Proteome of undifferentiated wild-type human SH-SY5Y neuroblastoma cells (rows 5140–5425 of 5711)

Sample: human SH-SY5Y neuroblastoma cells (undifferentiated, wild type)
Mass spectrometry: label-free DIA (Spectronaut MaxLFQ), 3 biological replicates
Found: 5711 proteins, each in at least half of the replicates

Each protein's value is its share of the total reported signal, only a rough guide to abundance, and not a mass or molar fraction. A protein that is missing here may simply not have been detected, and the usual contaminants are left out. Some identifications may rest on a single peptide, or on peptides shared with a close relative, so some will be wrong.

5140. WDR35 — 1.1 ppm
5141. MTHFSD — 1.1 ppm
5142. MPV17 — 1.1 ppm
5143. KIF1A — 1.1 ppm
5144. ZEB2 — 1.1 ppm
5145. TWSG1 — 1.1 ppm
5146. SKA3 — 1.1 ppm
5147. SURF2 — 1.1 ppm, detected in 2 of 3
5148. REXO4 — 1.1 ppm
5149. MFSD6L — 1.1 ppm
5150. NAA35 — 1.1 ppm
5151. DDB2 — 1.1 ppm
5152. CFAP410 — 1.1 ppm
5153. TNIP1 — 1.1 ppm, detected in 2 of 3
5154. PWWP3A — 1.1 ppm
5155. COMMD1 — 1.1 ppm
5156. ACOT8 — 1.1 ppm
5157. GALT — 1 ppm
5158. POMGNT2 — 1 ppm, detected in 2 of 3
5159. ELF1 — 1 ppm
5160. WDR41 — 1 ppm
5161. ZC3H8 — 1 ppm
5162. LMBRD2 — 1 ppm
5163. RMDN2 — 1 ppm
5164. ASTN2 — 1 ppm
5165. LAMA5 — 1 ppm, detected in 2 of 3
5166. ITPRIP — 1 ppm, detected in 2 of 3
5167. BAZ2A — 1 ppm
5168. CPXM1 — 1 ppm
5169. DGCR8 — 1 ppm
5170. PAPOLG — 1 ppm
5171. FUT11 — 1 ppm
5172. SYNGR3 — 1 ppm
5173. MAF1 — 1 ppm
5174. TMED8 — 1 ppm
5175. MEIS2 — 1 ppm
5176. PIBF1 — 1 ppm, detected in 2 of 3
5177. USP32 — 1 ppm
5178. BLOC1S1 — 1 ppm
5179. SNX18 — 1 ppm
5180. POLG — 1 ppm
5181. PPP1R35 — 1 ppm
5182. SLC39A3 — 1 ppm, detected in 2 of 3
5183. MED29 — 1 ppm
5184. DDX55 — 1 ppm
5185. ARAF — 0.99 ppm
5186. RECQL5 — 0.99 ppm
5187. SLC27A6 — 0.99 ppm
5188. IKBKB — 0.99 ppm
5189. GCFC2 — 0.98 ppm, detected in 2 of 3
5190. RNF220 — 0.98 ppm
5191. RBSN — 0.98 ppm
5192. PBLD — 0.98 ppm
5193. CLYBL — 0.98 ppm
5194. FAM168A — 0.98 ppm, detected in 2 of 3
5195. WDR89 — 0.97 ppm
5196. ERGIC2 — 0.97 ppm
5197. RRN3 — 0.96 ppm
5198. POLE4 — 0.96 ppm
5199. SERINC1 — 0.96 ppm, detected in 2 of 3
5200. RPP14 — 0.96 ppm, detected in 2 of 3
5201. CROT — 0.95 ppm
5202. LHPP — 0.95 ppm, detected in 2 of 3
5203. CLCN5 — 0.95 ppm
5204. MEX3D — 0.95 ppm
5205. MGAT2 — 0.95 ppm
5206. KIF20A — 0.95 ppm
5207. MTFMT — 0.95 ppm
5208. ZGPAT — 0.95 ppm
5209. PEX3 — 0.94 ppm
5210. AMFR — 0.94 ppm, detected in 2 of 3
5211. RPP40 — 0.94 ppm
5212. TMEM229A — 0.94 ppm
5213. SH3BGRL2 — 0.94 ppm
5214. SORBS1 — 0.94 ppm, detected in 2 of 3
5215. SCD5 — 0.94 ppm
5216. AFF4 — 0.93 ppm
5217. CCDC158 — 0.93 ppm, detected in 2 of 3
5218. CDC45 — 0.92 ppm
5219. SVIP — 0.92 ppm
5220. TAF1 — 0.92 ppm, detected in 2 of 3
5221. MAPK7 — 0.92 ppm
5222. TFAP4 — 0.91 ppm
5223. TECPR1 — 0.91 ppm
5224. CPS1 — 0.91 ppm
5225. SLC30A5 — 0.91 ppm, detected in 2 of 3
5226. YBX2 — 0.91 ppm
5227. DAGLB — 0.9 ppm
5228. SLC39A11 — 0.9 ppm
5229. DSCC1 — 0.9 ppm
5230. ATG13 — 0.9 ppm
5231. SMIM7 — 0.9 ppm, detected in 2 of 3
5232. PYCR3 — 0.89 ppm
5233. ANAPC5 — 0.89 ppm
5234. CLU — 0.89 ppm, detected in 2 of 3
5235. BLOC1S2 — 0.89 ppm
5236. TOR3A — 0.89 ppm
5237. TP53I11 — 0.88 ppm, detected in 2 of 3
5238. GSTA4 — 0.88 ppm, detected in 2 of 3
5239. RAB3C — 0.88 ppm
5240. BSDC1 — 0.88 ppm
5241. NDRG1 — 0.88 ppm
5242. UAP1L1 — 0.88 ppm
5243. CDCA8 — 0.88 ppm
5244. MKLN1 — 0.88 ppm
5245. TAOK2 — 0.87 ppm
5246. LONRF2 — 0.87 ppm
5247. TRMT61B — 0.87 ppm
5248. TMTC2 — 0.87 ppm
5249. NFKBIB — 0.87 ppm
5250. ELAVL2 — 0.87 ppm, detected in 2 of 3
5251. MARK1 — 0.87 ppm
5252. MTMR2 — 0.87 ppm
5253. DTNBP1 — 0.87 ppm, detected in 2 of 3
5254. TSEN54 — 0.86 ppm, detected in 2 of 3
5255. IFITM1/IFITM3/IFITM2 — 0.86 ppm
5256. ADAT1 — 0.86 ppm
5257. MICU1 — 0.86 ppm
5258. MAOB — 0.85 ppm
5259. MAD2L2 — 0.85 ppm, detected in 2 of 3
5260. LPCAT4 — 0.84 ppm
5261. WDR54 — 0.84 ppm
5262. SDF2 — 0.84 ppm
5263. B4GALT4 — 0.84 ppm, detected in 2 of 3
5264. NCKIPSD — 0.83 ppm
5265. ACTR8 — 0.83 ppm, detected in 2 of 3
5266. RNF170 — 0.83 ppm
5267. HDAC3 — 0.83 ppm
5268. INPP5K — 0.82 ppm
5269. DYRK1A — 0.82 ppm, detected in 2 of 3
5270. EPHB2 — 0.82 ppm, detected in 2 of 3
5271. MANBAL — 0.82 ppm
5272. MAGEA3/MAGEA12 — 0.82 ppm
5273. ZZEF1 — 0.82 ppm
5274. CERS6 — 0.82 ppm, detected in 2 of 3
5275. DYNC2I2 — 0.82 ppm
5276. NISCH — 0.82 ppm
5277. CCNYL1 — 0.82 ppm, detected in 2 of 3
5278. CLK3 — 0.81 ppm
5279. IPO13 — 0.81 ppm
5280. CINP — 0.81 ppm
5281. GFER — 0.81 ppm
5282. FBXW9 — 0.8 ppm
5283. ERCC6 — 0.8 ppm
5284. TRAF6 — 0.8 ppm, detected in 2 of 3
5285. CXXC1 — 0.8 ppm, detected in 2 of 3
5286. TMEM87A — 0.8 ppm
5287. IRAK1 — 0.8 ppm
5288. TAMM41 — 0.8 ppm, detected in 2 of 3
5289. TRIM4 — 0.8 ppm, detected in 2 of 3
5290. JUND — 0.79 ppm
5291. TPGS1 — 0.79 ppm
5292. NECTIN1 — 0.79 ppm
5293. ZNF451 — 0.79 ppm
5294. RAPGEF6 — 0.79 ppm, detected in 2 of 3
5295. RPL22L1 — 0.79 ppm, detected in 2 of 3
5296. PPP1R21 — 0.78 ppm
5297. SCG3 — 0.78 ppm, detected in 2 of 3
5298. MACO1 — 0.78 ppm
5299. CCDC127 — 0.78 ppm
5300. FBXO21 — 0.78 ppm, detected in 2 of 3
5301. LIMD1 — 0.78 ppm, detected in 2 of 3
5302. ATG2B — 0.77 ppm
5303. C4A — 0.77 ppm
5304. JADE3 — 0.77 ppm
5305. PKIG — 0.76 ppm
5306. ANAPC13 — 0.76 ppm
5307. PGAP1 — 0.76 ppm, detected in 2 of 3
5308. QTRT2 — 0.76 ppm
5309. CDC37L1 — 0.76 ppm, detected in 2 of 3
5310. SS18L1 — 0.75 ppm
5311. APBA2 — 0.75 ppm
5312. SETD7 — 0.75 ppm, detected in 2 of 3
5313. GABARAP — 0.75 ppm, detected in 2 of 3
5314. PKD2 — 0.75 ppm
5315. TCF20 — 0.75 ppm
5316. ARHGEF18 — 0.74 ppm
5317. C19orf12 — 0.74 ppm, detected in 2 of 3
5318. ZKSCAN8 — 0.74 ppm
5319. FIGNL1 — 0.74 ppm
5320. CSNK1G2/CSNK1G3 — 0.73 ppm, detected in 2 of 3
5321. GIGYF1 — 0.72 ppm, detected in 2 of 3
5322. PIK3R2 — 0.72 ppm
5323. LIN9 — 0.72 ppm
5324. TOR2A — 0.72 ppm
5325. B4GAT1 — 0.72 ppm
5326. INPP1 — 0.72 ppm
5327. EMSY — 0.72 ppm, detected in 2 of 3
5328. ARHGAP42 — 0.72 ppm
5329. DICER1 — 0.72 ppm
5330. ZNF532 — 0.72 ppm, detected in 2 of 3
5331. ECT2 — 0.72 ppm
5332. ADNP2 — 0.71 ppm, detected in 2 of 3
5333. CFAP36 — 0.71 ppm
5334. HERC5 — 0.71 ppm
5335. SNX24 — 0.71 ppm
5336. USP16 — 0.7 ppm
5337. PDE4DIP — 0.7 ppm, detected in 2 of 3
5338. NFXL1 — 0.7 ppm
5339. UQCC5 — 0.7 ppm
5340. GBP4 — 0.7 ppm
5341. TCF25 — 0.69 ppm
5342. CRYBG3 — 0.69 ppm, detected in 2 of 3
5343. RNF123 — 0.69 ppm, detected in 2 of 3
5344. N4BP2 — 0.69 ppm
5345. RAB30 — 0.68 ppm
5346. PSD3 — 0.68 ppm
5347. ARHGAP12 — 0.68 ppm, detected in 2 of 3
5348. CCDC92 — 0.67 ppm, detected in 2 of 3
5349. DHX35 — 0.67 ppm
5350. MFGE8 — 0.67 ppm, detected in 2 of 3
5351. ALG6 — 0.67 ppm
5352. PKP4 — 0.67 ppm
5353. ODF2 — 0.67 ppm
5354. PXN — 0.67 ppm
5355. BIRC5 — 0.66 ppm
5356. ZNF800 — 0.66 ppm, detected in 2 of 3
5357. TUSC2 — 0.66 ppm
5358. ATP11B — 0.66 ppm
5359. MIER3 — 0.66 ppm, detected in 2 of 3
5360. DROSHA — 0.66 ppm, detected in 2 of 3
5361. NUSAP1 — 0.65 ppm
5362. CYB5R2 — 0.65 ppm
5363. SLC37A4 — 0.65 ppm
5364. ACAD10 — 0.65 ppm
5365. POLR3H — 0.65 ppm
5366. PUS3 — 0.65 ppm
5367. UBIAD1 — 0.64 ppm
5368. FAM219A — 0.64 ppm
5369. NLGN2 — 0.64 ppm, detected in 2 of 3
5370. KLHL7 — 0.64 ppm
5371. PCMTD2 — 0.64 ppm
5372. MAPK9 — 0.64 ppm
5373. ANKRD13A — 0.64 ppm
5374. HMGXB4 — 0.64 ppm
5375. ZNF644 — 0.64 ppm
5376. UHRF2 — 0.64 ppm
5377. PICK1 — 0.64 ppm
5378. SMUG1 — 0.64 ppm, detected in 2 of 3
5379. DNAJC21 — 0.63 ppm
5380. VGLL4 — 0.63 ppm
5381. GK/GK3 — 0.63 ppm, detected in 2 of 3
5382. CAMLG — 0.62 ppm
5383. HAUS8 — 0.62 ppm
5384. USF2 — 0.62 ppm, detected in 2 of 3
5385. SPAG5 — 0.62 ppm
5386. DDX59 — 0.62 ppm
5387. TTC19 — 0.62 ppm
5388. ARHGAP28 — 0.62 ppm, detected in 2 of 3
5389. DGKA — 0.62 ppm
5390. LAGE3 — 0.62 ppm, detected in 2 of 3
5391. PIGBOS1 — 0.62 ppm
5392. MITD1 — 0.62 ppm
5393. HOMER3 — 0.62 ppm
5394. WRN — 0.62 ppm
5395. EPB41L1 — 0.61 ppm
5396. WBP4 — 0.61 ppm, detected in 2 of 3
5397. CARD19 — 0.61 ppm
5398. TTC8 — 0.61 ppm
5399. TXNDC15 — 0.61 ppm, detected in 2 of 3
5400. SPA17 — 0.61 ppm
5401. PBX3 — 0.6 ppm
5402. FBXL19 — 0.6 ppm
5403. RGS10 — 0.6 ppm
5404. RBX1 — 0.59 ppm, detected in 2 of 3
5405. CDK12 — 0.59 ppm
5406. TTI2 — 0.59 ppm, detected in 2 of 3
5407. DHRS1 — 0.59 ppm, detected in 2 of 3
5408. FAM210A — 0.59 ppm
5409. TSEN2 — 0.59 ppm
5410. GALNT11 — 0.59 ppm
5411. MALSU1 — 0.58 ppm
5412. TMEM179B — 0.58 ppm
5413. TMEM168 — 0.58 ppm
5414. ITPR3 — 0.58 ppm
5415. SLC25A19 — 0.57 ppm
5416. DHX34 — 0.57 ppm
5417. LRRC8C — 0.57 ppm
5418. POMP — 0.56 ppm, detected in 2 of 3
5419. NDUFC1 — 0.56 ppm
5420. TDRD7 — 0.56 ppm
5421. TMEM132A — 0.56 ppm
5422. JAK1 — 0.56 ppm
5423. PPM1E — 0.56 ppm
5424. ALS2 — 0.56 ppm
5425. PALS1 — 0.55 ppm